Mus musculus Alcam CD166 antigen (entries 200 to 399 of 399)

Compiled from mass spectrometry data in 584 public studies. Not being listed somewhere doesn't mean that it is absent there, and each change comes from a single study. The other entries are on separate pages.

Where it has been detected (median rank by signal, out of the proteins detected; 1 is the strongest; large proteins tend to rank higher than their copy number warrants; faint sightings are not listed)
T cells | no. 4400 of 7400 (1 study)
muscle stem cells | no. 4200 of 6900 (1 study)
anterior presomitic mesoderm | no. 4600 of 7800 (1 study)
adipose tissue | no. 4200 of 6500 (1 study)
somites | no. 4600 of 7800 (1 study)
round spermatids | no. 4400 of 7000 (1 study)
CD4+ T cells | no. 4600 of 7400 (2 studies, 3900 to 5300)
forearm bone | no. 4400 of 6400 (1 study)
fibroblasts | no. 5300 of 7900 (1 study)
mammary xenograft tumor (Homo sapiens with Mus musculus) | no. 5700 of 8300 (1 study)

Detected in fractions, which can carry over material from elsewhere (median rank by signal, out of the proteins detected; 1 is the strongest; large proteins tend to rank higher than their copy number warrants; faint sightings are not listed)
embryonic fibroblasts, cell surface | no. 5 of 570 (1 study)
pancreatic cancer cells, cell surface | no. 19 of 590 (1 study)
COPI vesicles | no. 45 of 560 (1 study)
bone marrow-derived macrophages, phagosomes | no. 91 of 2100 (1 study)
dermal microvascular endothelial cells, extracellular vesicles | no. 130 of 3300 (1 study)
lung, integral membranes | no. 110 of 2200 (1 study)
splenic dendritic cells, plasma membrane | no. 96 of 1400 (1 study)
forebrain, integral membranes | no. 120 of 1900 (1 study)
MH-S cells, extracellular vesicles | no. 240 of 4300 (1 study)
T-cell blasts, exosomes | no. 210 of 3100 (1 study)
iKras PDAC cells, RNA-bound proteins (OOPS interface) | no. 200 of 2200 (1 study)
brain, synaptoneurosomes | no. 280 of 4300 (1 study)
prefrontal cortex, synaptic membranes | no. 240 of 3100 (1 study)
hippocampus, autophagic vesicles | no. 210 of 1800 (1 study)
HCA1 hepatocellular carcinoma cells, extracellular vesicles | no. 120 of 560 (1 study)
cerebral cortex, synaptoneurosomes | no. 390 of 5500 (2 studies, 340 to 440)
hippocampus, synaptic membranes | no. 290 of 2900 (1 study)
brain, membranes | no. 340 of 3900 (3 studies, 290 to 590)
RAW264.7 cells, exosomes | no. 150 of 790 (1 study)
striatum, synaptosomes | no. 490 of 7800 (1 study)
4T1 cells, microvesicles | no. 130 of 460 (1 study)
brain, synaptosomes | no. 250 of 1800 (1 study)
brain, extracellular vesicles | no. 210 of 1300 (3 studies)
cerebral cortex, synaptosomes | no. 490 of 6400 (2 studies, 320 to 660)
RAW264.7 cells, phagosomes | no. 330 of 2800 (1 study)
striatum synaptosomes, synaptosomes | no. 320 of 2500 (1 study)
striatum, synaptic membranes | no. 330 of 2700 (2 studies, 160 to 490)
brain, synaptic vesicles | no. 360 of 3100 (1 study)
hippocampus, FACS-sorted mossy fiber synaptosomes | no. 340 of 2400 (1 study)
4T1 cells, extracellular vesicles | no. 240 of 1100 (1 study)
T-cell blasts, T-cell immunological synaptosomes | no. 410 of 3300 (1 study)
hippocampus, synaptosomes | no. 500 of 4800 (5 studies, 280 to 770)
pancreas, soluble fraction | no. 470 of 4000 (1 study)
spleen, integral membranes | no. 360 of 2200 (1 study)
urinary bladder, integral membranes | no. 330 of 1800 (1 study)
mesothelial cells, membranes | no. 610 of 6000 (1 study)
intestine, integral membranes | no. 360 of 1900 (1 study)
cytotoxic T cells, extracellular vesicles | no. 350 of 1500 (1 study)
gonadal white adipocytes, culture medium | no. 750 of 6900 (1 study)
lung, insoluble fraction | no. 400 of 2000 (1 study)
lung, extracellular vesicles | no. 470 of 2600 (1 study)
hippocampus, P2 membrane fraction | no. 500 of 2900 (1 study)
8661 pancreatic cancer cells, culture medium | no. 490 of 2600 (1 study)
reprogrammed hepatocytes, culture medium | no. 390 of 1700 (1 study)
lung, soluble fraction | no. 420 of 1900 (1 study)
brain and spinal cord, myelin | no. 650 of 4400 (1 study)
primary hepatocytes, culture medium | no. 530 of 2900 (1 study)
synaptosomes | no. 590 of 3000 (1 study)
C2C12 cells, cytoplasm | no. 910 of 6900 (1 study)
lung, nuclear extract | no. 1000 of 7400 (1 study)
primary hepatocytes, insoluble fraction | no. 560 of 2200 (1 study)
inferior colliculus, synaptosome-enriched P2 fraction | no. 830 of 4700 (1 study)
brain, mitochondria | no. 640 of 2700 (2 studies, 580 to 700)
frontal cortex, synaptosomes | no. 700 of 3000 (1 study)
cortical neuron soma, soma | no. 1100 of 5800 (1 study)
cerebellum, synaptic membranes | no. 780 of 3000 (1 study)
cortical neuron neurites, neurites | no. 980 of 4500 (1 study)
pancreatic cancer cells, culture medium | no. 770 of 2800 (1 study)
small intestinal epithelial cells, membranes | no. 1200 of 6400 (1 study)
embryonic fibroblasts, membranes | no. 940 of 3700 (1 study)
cerebral cortex, cytosol | no. 1400 of 8200 (1 study)
liver, cytoplasm | no. 1700 of 6600 (1 study)
bone marrow, membranes | no. 1900 of 8500 (1 study)
hippocampus, cytosol | no. 2000 of 7800 (1 study)

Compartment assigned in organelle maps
plasma membrane | cortical neurons

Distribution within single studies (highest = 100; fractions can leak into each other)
mesangial cells 100, podocytes 93
brain 100, liver 46, kidney 14
lung 100, kidney 1, thymus 1, spleen 1
BV-2 cells 100, cultured microglia 55
cerebral cortex 100, hippocampus 89, cerebellum 45
brain 100, liver 51, kidney 26
brain 100, lung 88, stomach 47, liver 35, down to bone marrow 5
dorsal spinal cord 100, sciatic nerve 38, dorsal root ganglion 35, paw skin 12
fractions of neural stem cells: nucleus 100, whole 52, cytosol 30
frontal cortex 100, olfactory bulb 89, striatum 83, tectum 75, down to cerebellum 35
fractions of 4T1 cells: motile vesicles 100, small extracellular vesicles 84, 2800 g pellet 79, large extracellular vesicles 56, down to blebbisomes 40

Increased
LPS + IL-4 stimulation vs naive, in primary B cells from mouse lymph nodes, activated in culture: 2.6-fold (n=3)
activated vs naive, in primary B cells from mouse lymph nodes: 2.3-fold (n=3)
anti-CD40 (40 h) vs naive, in B cells purified from lymph nodes of adult C57BL/6 mice: 2.9-fold (n=3)
anti-CD40 + IL-4 (40 h) vs naive, in B cells purified from lymph nodes of adult C57BL/6 mice: 2.4-fold (n=3)
anti-IgM (40 h) vs naive, in B cells purified from lymph nodes of adult C57BL/6 mice: 5.2-fold (n=3)
anti-IgM + anti-CD40 (40 h) vs naive, in B cells purified from lymph nodes of adult C57BL/6 mice: 5.9-fold (n=3); this study has 2 more such comparisons
methyl beta-cyclodextrin (24 h) vs vehicle, in membrane fraction of bone marrow cells from INR leukemic mice cultured ex vivo: 1.5-fold (n=3)
Compound 27 Elovl1 inhibitor (5 days) vs vehicle, in cytoplasmic fraction of bone marrow cells from INR leukemic mice co-cultured with bone marrow endothelial cells: 7.1-fold (n=3)
Compound 27 Elovl1 inhibitor (7 days) vs vehicle, in membrane fraction of bone marrow cells from INR leukemic mice co-cultured with bone marrow endothelial cells: 3.7-fold (n=3)
Zbed6 knockout vs wild type, in C2C12 mouse myoblast cells: 2-fold
T-cadherin siRNA vs control siRNA, in C2C12 mouse myotubes: 1.6-fold (n=4)
FOXK1 overexpression vs empty vector, non-stimulated, in primary CD4+ T cells from mice transduced with a Foxk1 vector vs primary CD4+ T cells from mice transduced with an empty vector: 1.8-fold (n=4)
CD3/CD28 activation for 24 h vs non-stimulated, empty vector, in primary CD4+ T cells from mice transduced with an empty vector: 4.6-fold (n=4)
CD3/CD28 activation for 48 h vs non-stimulated, empty vector, in primary CD4+ T cells from mice transduced with an empty vector: 6.2-fold (n=4)
CD3/CD28 stimulation for 48 h vs not stimulated, Foxk1 knockout, in CD8+ T cells from wild-type mice: 10-fold (n=4)
Beng50 vs untreated, wild-type cells, in cultured mouse cells with wild-type ZNG1: 1.6-fold (n=4)
4 weeks high-fat diet then 4 weeks chow vs 8 weeks regular chow, in epididymal visceral white adipose tissue of mice: 3.2-fold (n=5)
Elp3 knockout vs control, both DMSO, in mouse EPP2 pancreatic cancer cells with doxycycline-induced Cas9: 1.6-fold (n=5)
50 nM rapamycin (40 h) vs DMSO in control cells, in mouse EPP2 pancreatic cancer cells with doxycycline-induced Cas9: 2.1-fold (n=5)
50 nM rapamycin (40 h) vs DMSO in Ctu1 knockout cells, in mouse EPP2 pancreatic cancer cells with doxycycline-induced Cas9: 1.6-fold (n=5)
50 nM rapamycin (40 h) vs DMSO in Elp3 knockout cells, in mouse EPP2 pancreatic cancer cells with doxycycline-induced Cas9: 1.8-fold (n=5)
96 h vs 0 h, in mouse embryonic stem cell-derived gastruloids: quantified only in 96 h (n=3)
120 h vs 0 h, in mouse embryonic stem cell-derived gastruloids: quantified only in 120 h (n=3)
extracellular lipid IVa vs extracellular Kdo2-lipid A (1 ng/mL, 24 h), in immortalized bone-marrow-derived macrophages from mice: 3.2-fold (n=3)
high-fat diet-induced obesity vs chow-fed control, in inguinal white adipose tissue of adult male C57BL/6J mice: 3.4-fold (n=5)
Stard7 intestinal epithelial knockout vs Stard7 floxed control, in Apc+/Min mice, in intestinal crypts from 100-day-old Apc+/Min mice: 1.9-fold (n=5)
young plasma sEV injection vs PBS injection, in kidney of 21-month-old male C57BL/6J mice: 1.4-fold (n=4)
AML1-ETO-driven vs MLL-AF9-driven leukemia, in leukemia stem cell-enriched GFP+Kit+ bone marrow cells from mice transplanted with LSK cells transduced with an oncogene: 9.5-fold (n=4)
DEN-induced tumor vs nontumor tissue of DEN-treated mice, in mitochondria isolated from liver of adult C3H/HeJ mice: 1.6-fold (n=9)
hepatocyte-specific HyD-LIR-Venus expression (Alb-Cre) vs HyD-LIR flox/flox control without Cre, in livers of 5-week-old HyD-LIR flox/flox mice: 2.2-fold
CCl4 vs olive oil control, in liver of male C57BL/6 mice: 1.5-fold (n=3)
advanced NASH (fibrotic) vs normal, in liver of mice: 1.6-fold (n=8)
hepatocyte-specific Atg7 knockout vs control, in cytoplasmic fraction of livers from 3-month-old C57BL/6 mice: 2.1-fold
hepatocyte Atg7 knockout with p62 S351A vs control, in cytoplasmic fraction of livers from 3-month-old C57BL/6 mice: 1.9-fold
long-acting glucagon analogue vs vehicle, chow diet, in liver of mice: 1.6-fold (n=4)
osmotic stress (sucrose 450 mosm/L, 24 h) vs control medium, both mock transfected, in mouse embryonic fibroblast (MEF) cells: 2.4-fold (n=5)
Ndufs4 knockout vs non-targeting control, in allograft tumors of mouse melanoma cells grown in C57BL/6 mice: 1.5-fold (n=4)
tirapazamine-resistant subline (kept in 5 µM tirapazamine) vs parental line, in mouse MH22a hepatoma cells: 5.7-fold (n=3)
bafilomycin A1 vs mock, in MutuDC dendritic cell line from mouse: 1.8-fold (n=3)
DMXAA (4 h) vs DMSO, in serum-free conditioned medium of mouse RAW264.7 macrophage cells: 1.8-fold (n=3)
IFN-γ activation vs resting, in phagosomes isolated from RAW264.7 mouse macrophages: 1.6-fold (n=3)
Mycobacterium abscessus infection vs uninfected, in microvesicles isolated from culture medium of mouse RAW 264.7 macrophages: 2.2-fold (n=3)
zygotene vs leptotene spermatocytes, in sorted male germ cells from mouse testis: 4.8-fold (n=3)
smooth muscle-specific LRP1 knockout vs wild type, in superior mesenteric artery of 14-week-old mice: 1.8-fold (n=4)
hypoxia vs normoxia, wild type, in murine T cells: 2.4-fold (n=4)
Mov10l1 conditional knockout vs littermate control, in testes of adult mice: 5-fold (n=5)
high-fat diet vs control diet, in visceral white adipose tissue of adult male C57BL/6 mice: 2-fold (n=6)
IL-1β and IL-23 (psoriatic) vs IL-7 alone (homeostatic), in in vitro-expanded IL-17-producing γδ T cells from mouse lymph nodes: 2.4-fold (n=12)

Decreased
TLR9 ligand added vs none, in wild-type B cells stimulated with anti-IgM and anti-CD40, in splenic CD23+ B cells from mice, purified and stimulated in vitro: 1.4-fold (n=4)
TLR9 ligand added vs none, in Rock1 knockout B cells stimulated with anti-IgM and anti-CD40, in splenic CD23+ B cells from mice, purified and stimulated in vitro: 1.4-fold (n=4)
amyloid plaques of APPPS1-21 mice vs regions of non-transgenic littermates, in laser-microdissected brain tissue regions of mice: 1.9-fold (n=6)
carbon black (162 µg, day 1) vs vehicle control, in bronchoalveolar lavage fluid of mice after intratracheal instillation: 7.3-fold (n=3)
LPS (48 h) vs unchallenged, wild type mice, in bronchoalveolar lavage fluid of mice: 7.1-fold
LPS (48 h) vs unchallenged, mannose receptor knockout mice, in bronchoalveolar lavage fluid of mice: 5-fold
PD184352 (2 uM) vs no inhibitor, both GP33-stimulated for 24 h, in CD8 T cells sorted from lymph nodes of P14 TCR-transgenic mice after in vitro peptide stimulation: 5-fold (n=3)
APP transgenic vs wild type, both vehicle-treated, in cortical membrane fraction of female B6C3F1/J mice, reconstituted in peptidiscs: 1.8-fold (n=3)
DSS colitis vs untreated, in FFPE colon tissue of mice: 2.2-fold (n=3)
wild-type C. rodentium-attached cells (6 dpi) vs uninfected, in EpCAM+ colonic epithelial cells sorted from distal colon of C57BL/6 mice: 1.4-fold (n=3)
CYLD-deficient vs wild-type, day 4 of reprogramming, in mouse embryonic fibroblasts and early iPSC colonies during reprogramming with Yamanaka factors: 1.9-fold (n=3)
day 3 vs day 0 of reprogramming, wild-type, in mouse embryonic fibroblasts and early iPSC colonies during reprogramming with Yamanaka factors: 2.8-fold (n=3)
day 3 vs day 0 of reprogramming, CYLD-deficient, in mouse embryonic fibroblasts and early iPSC colonies during reprogramming with Yamanaka factors: 3.8-fold (n=3)
medium from Atg7 knockout adipocytes vs medium from wild type adipocytes, both on high-fat diet, in medium conditioned for 24 h by gonadal white adipose tissue adipocytes from high-fat-diet-fed mice: 1.9-fold (n=4)
Pam3CSK4 (100 ng/mL, 6 h) vs untreated, in immortalized bone-marrow-derived macrophages from mice: 5-fold (n=3)
extracellular Kdo2-lipid A (1 ng/mL, 24 h) vs untreated, in immortalized bone-marrow-derived macrophages from mice: 4-fold (n=3)
transfected Kdo2-lipid A (1 ng/mL, 24 h) vs untreated, in immortalized bone-marrow-derived macrophages from mice: 1.6-fold (n=3)
Pam3CSK4 priming then transfected Kdo2-lipid A vs untreated, in immortalized bone-marrow-derived macrophages from mice: 7.7-fold (n=3)
Pam3CSK4 priming then transfected lipid IVa vs untreated, in immortalized bone-marrow-derived macrophages from mice: 4.1-fold (n=3)
LPS (6 h) vs untreated, in immortalized mouse macrophages (wild type): 1.7-fold (n=3)
LPS (24 h) vs untreated, in immortalized mouse macrophages (wild type): 1.8-fold (n=3)
LPS (6 h) vs untreated, in MARCKS knockout cells, in immortalized mouse macrophages with CRISPR MARCKS knockout: 1.6-fold (n=3)
LPS (24 h) vs untreated, in MARCKS knockout cells, in immortalized mouse macrophages with CRISPR MARCKS knockout: 2.2-fold (n=3)
wild-type Citrobacter rodentium infection vs uninfected, in intestinal epithelial cells isolated from the colon of mice: 1.5-fold (n=2)
Coxiella burnetii infection vs uninfected, in extracellular vesicles from J774 mouse macrophage cultures: 1.8-fold
4 weeks vs 1 week of age, in kidney of C57BL/6J mice: 3.6-fold (n=10)
Slc33a1 knockout with empty vector vs Slc33a1 cDNA add-back, in Slc33a1 knockout KPK mouse lung cancer cells: 1.6-fold (n=3)
bleomycin vs saline, in Vcan heterozygous mice, in lung tissue of mice: 2.2-fold (n=3)
bleomycin (21 days) vs PBS, in wild type, in lung of adult C57BL/6J mice: 1.7-fold (n=3)
monocytic MDSC vs TAM, in purified monocytic myeloid-derived suppressor cells differentiated ex vivo from bone marrow of C57BL/6 mice vs ex vivo differentiated bone marrow-derived myeloid cells of C57BL/6 mice cultured in B16F0-MCSF conditioned medium: 13-fold (n=3)
BB94 vs DMSO, in conditioned medium of cultured pancreatic cancer cells derived from KPCP mouse tumors: 4.3-fold (n=3)
ERK inhibitor (24 h) vs DMSO, in primary myoblasts isolated from mouse gastrocnemius muscle and expanded in culture: 16-fold (n=3)
hormone pellet (8 weeks) vs untreated, in prostate tissue of mice: 2.5-fold (n=7)
imiquimod with vehicle gel vs vehicle gel only, in back skin of adult mice: 3.5-fold (n=6)
4 weeks vs 1 week of age, in spleen of C57BL/6J mice: 2.3-fold (n=10)

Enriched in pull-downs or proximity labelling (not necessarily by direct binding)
CD6-Strep-tag pull-down vs untagged wild-type control, both unstimulated, in Strep-Tactin pull-downs from long-term expanded primary CD4+ T cells of C57BL/6 mice: 86-fold (n=5)
CD6-Strep-tag pull-down vs untagged wild-type control, both stimulated 30 s with anti-CD3 and anti-CD4, in Strep-Tactin pull-downs from long-term expanded primary CD4+ T cells of C57BL/6 mice: 8.7-fold (n=11)
CD6-Strep-tag pull-down vs untagged wild-type control, both treated 300 s with pervanadate, in Strep-Tactin pull-downs from long-term expanded primary CD4+ T cells of C57BL/6 mice: 19-fold (n=9)
anti-IgLON5 antibody-induced IgLON5 cluster proximity labeling vs control IgG labeling, in primary hippocampal neurons from wild-type neonatal mice cultured to DIV12, biotinylated by antibody-guided proximity labeling: 24-fold (n=4)
HRP-coated E. coli phagosome labeling vs unlabeled E. coli control, in phagosome lumen proximity-labeling pull-downs from immortalized mouse bone marrow-derived macrophages: quantified only in HRP E. coli (n=3)

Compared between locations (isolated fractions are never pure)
MoVes vs large EVs, in extracellular vesicles from mouse 4T1 breast cancer cells: 1.5-fold higher (n=3)
isolated brain endothelial cells vs full brain tissue, in Mus musculus: 48-fold lower (n=4)
cerebellum vs hippocampus, males, in Mus musculus synaptic membranes: 2.8-fold lower (n=4)
cerebellum vs frontal cortex, in Mus musculus: 2.9-fold lower (n=8)
dorsal spinal cord vs dorsal root ganglia, in Mus musculus: 2.9-fold higher (n=6)
cranial vs spinal motor neurons, both untreated at 0 h, in Mus musculus: 3.4-fold higher (n=2)
kidney vs brain, in Mus musculus: 7-fold lower (n=2)
kidney vs brain, in Mus musculus: 3.9-fold lower (n=2)
kidney vs liver, ZT7, in Mus musculus nuclear extract: 2.5-fold lower (n=3)
kidney vs liver, ZT10, in Mus musculus nuclear extract: 4.5-fold lower (n=3)
lobule layer 8 vs lobule layer 1, in hepatocytes sorted by CD73 and E-cadherin from mouse liver: 2.3-fold higher (n=5)
liver vs brain, in Mus musculus: 2.2-fold lower (n=2)
liver vs brain, in Mus musculus: 2-fold lower (n=2)
lung vs kidney, in Mus musculus: 1300-fold higher (n=3)
lung vs liver, in Mus musculus membranes: 3.6-fold higher (n=3)
lung vs liver, ZT7, in Mus musculus nuclear extract: 4-fold higher (n=3)
mesangial cells vs endothelial cells, in Mus musculus: quantified only in mesangial (n=5)
nucleus vs whole cell input, in mouse neural stem cells: 1.9-fold higher (n=4)
nucleus vs cytosol, in mouse neural stem cells: 3.2-fold higher (n=4)
pDC vs cDC1, in Mus musculus: 1.6-fold lower (n=4)
pDC vs cDC2, in Mus musculus: 1.6-fold lower (n=4)
podocytes vs endothelial cells, in Mus musculus: quantified only in podocyte (n=5)
TIS vs parental cell lysate, in Mus musculus T-cell blasts: 13-fold higher (n=3)
exosomes vs parental cell lysate, in Mus musculus T-cell blasts: 48-fold higher (n=3)
TIS vs parental cell lysate, in Mus musculus T-cell blasts: 51-fold higher (n=3)
exosomes vs parental cell lysate, in Mus musculus T-cell blasts: 25-fold higher (n=3)